Adam3a ADAM metallopeptidase domain 3A, Rattus norvegicus

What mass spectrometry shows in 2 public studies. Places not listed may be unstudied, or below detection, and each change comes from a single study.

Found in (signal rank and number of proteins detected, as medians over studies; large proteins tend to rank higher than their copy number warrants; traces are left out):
* spermatids  #390 of 4200 (1 study)
* spermatocytes  #670 of 4300 (1 study)
* testis  #2800 of 5600 (1 study)